Bacillus subtilis PS533 spores that resist moderate high-pressure germination compared with the dormant population

Bacillus subtilis PS533 spores were exposed to 150 MPa at 37 °C for 4 minutes in buffer. This pressure triggers germination through the spores' nutrient germinant receptors. The small fraction that stayed dormant ('superdormant' spores) was separated from germinated spores by density-gradient centrifugation. Their proteins were compared with those of untreated dormant spores from the same spore batch. Unexpectedly, the germinant receptor subunits that were detected did not differ significantly in level, although receptor levels are thought to influence pressure superdormancy.

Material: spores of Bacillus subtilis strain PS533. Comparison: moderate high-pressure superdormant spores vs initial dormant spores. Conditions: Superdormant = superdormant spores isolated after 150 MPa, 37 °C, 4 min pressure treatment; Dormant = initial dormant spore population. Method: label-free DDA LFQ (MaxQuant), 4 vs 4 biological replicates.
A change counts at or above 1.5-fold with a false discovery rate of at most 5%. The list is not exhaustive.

Of 1201 proteins compared, 26 were higher and 25 lower in “Superdormant” than in “Dormant”.

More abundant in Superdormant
- Uncharacterized protein YqfX (yqfX)	3.9-fold, 4/4 agree, q=0.02
- Uncharacterized protein YoyE (yoyE)	3.5-fold, 4/4 agree, q=0.0005
- Uncharacterized protein YkzE (ykzE)	2.8-fold, 4/4 agree, q=0.001
- Protein YxeE (yxeE)	2.5-fold, 4/4 agree, q=0.05
- Small, acid-soluble spore protein B (sspB)	2.5-fold, 4/4 agree, q=0.006
- Uroporphyrinogen-III synthase (hemD)	2.2-fold, 4/4 agree, q=0.03
- 3-methyl-2-oxobutanoate hydroxymethyltransferase (panB)	2.1-fold, 4/4 agree, q=0.01
- Uncharacterized membrane protein YuzA (yuzA)	1.9-fold, 4/4 agree, q=0.05
- Uncharacterized protein YjdH (yjdH)	1.8-fold, 4/4 agree, q=0.003
- ComE operon protein 4 (comER)	1.8-fold, 2/2 agree, q=0.02
- Uncharacterized protein YqcI (yqcI)	1.7-fold, 4/4 agree, q=0.02
- Probable GTP-binding protein EngB (engB)	1.7-fold, 4/4 agree, q=0.004
- LOG family protein YvdD (yvdD)	1.7-fold, 4/4 agree, q=0.03
- Small, acid-soluble spore protein I (sspI)	1.7-fold, 4/4 agree, q=0.03
- SPbeta prophage-derived uncharacterized protein YoqH (yoqH)	1.7-fold, 4/4 agree, q=0.003
- Large ribosomal subunit protein uL4 (rplD)	1.7-fold, 4/4 agree, q=0.007
- Putative glycosyltransferase YtcC (ytcC)	1.6-fold, 4/4 agree, q=0.008
- Putative teichuronic acid biosynthesis glycosyltransferase TuaG (tuaG)	1.6-fold, 4/4 agree, q=0.008
- Uncharacterized protein YutG (yutG)	1.6-fold, 4/4 agree, q=0.008
- Uncharacterized protein YrkC (yrkC)	1.6-fold, 4/4 agree, q=0.003
- Endospore coat-associated protein YheC (yheC)	1.5-fold, 4/4 agree, q=0.003
- Spore protein YkvP (ykvP)	1.5-fold, 4/4 agree, q=0.01
- Sporulation-control protein spo0M (spo0M)	1.5-fold, 4/4 agree, q=0.01
- Aryl-phospho-beta-D-glucosidase BglC (bglC)	1.5-fold, 4/4 agree, q=0.04

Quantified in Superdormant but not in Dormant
- Uncharacterized protein YrzQ (yrzQ)	4/4 replicates
- HPr-like protein Crh (crh)	4/4 replicates

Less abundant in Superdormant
- UPF0223 protein YktA (yktA)	3.3-fold, 4/4 agree, q=0.002
- Uncharacterized protein YpzG (ypzG)	2.9-fold, 2/2 agree, q=0.03
- Small ribosomal subunit protein bS6 (rpsF)	2.6-fold, 4/4 agree, q=0.01
- Biofilm-surface layer protein A (bslA)	2.5-fold, 4/4 agree, q=0.0001
- Probable spore germination lipoprotein YhcN (yhcN)	2.4-fold, 4/4 agree, q=0.003
- Sporulation cortex protein CoxA (coxA)	2.2-fold, 4/4 agree, q=0.01
- Biofilm-forming protein (BSU_18596)	2.1-fold, 3/3 agree, q=0.05
- Pectate lyase (pel)	1.9-fold, 4/4 agree, q=0.002
- Endospore coat-associated protein YutH (yutH)	1.9-fold, 2/2 agree, q=0.03
- L-Lysine--8-amino-7-oxononanoate transaminase (bioK)	1.9-fold, 4/4 agree, q=0.004
- Methionine aminopeptidase 1 (map)	1.8-fold, 4/4 agree, q=0.02
- Uncharacterized protein YmzB (ymzB)	1.8-fold, 4/4 agree, q=0.008
- Peptide methionine sulfoxide reductase MsrB (msrB)	1.7-fold, 4/4 agree, q=0.04
- Sec translocon accessory complex subunit YrbF (yrbF)	1.7-fold, 4/4 agree, q=0.04
- FMN-dependent NADH:quinone oxidoreductase 1 (azoR1)	1.7-fold, 4/4 agree, q=0.01
- Methylglyoxal synthase (mgsA)	1.6-fold, 4/4 agree, q=0.03
- Tryptophan--tRNA ligase (trpS)	1.6-fold, 4/4 agree, q=0.01
- Uncharacterized protein YwbC (ywbC)	1.6-fold, 4/4 agree, q=0.02
- Uncharacterized protein YabR (yabR)	1.6-fold, 4/4 agree, q=0.02
- Bacilliredoxin BrxB (brxB)	1.6-fold, 4/4 agree, q=0.02
- Probable metallo-hydrolase YhfI (yhfI)	1.5-fold, 4/4 agree, q=0.01
- Metalloregulation DNA-binding stress protein (mrgA)	1.5-fold, 4/4 agree, q=0.01
- Small, acid-soluble spore protein J (sspJ)	1.5-fold, 4/4 agree, q=0.02
- Putative ABC transporter substrate-binding lipoprotein YhfQ (yhfQ)	1.5-fold, 4/4 agree, q=0.01

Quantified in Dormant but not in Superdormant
- Uncharacterized metallophosphoesterase YunD (yunD)	4/4 replicates

The putative germination lipoprotein YhcN and the cortex protein CoxA are lower in superdormant spores. Among the small acid-soluble spore proteins, SspB and SspI are higher and SspJ is lower. The four superdormant replicates are independent isolations from a single spore batch, compared with dormant spores from that same batch. The superdormant preparations still held a few percent of germinated spores, and a lower protein level in superdormant spores does not by itself show that the protein causes superdormancy.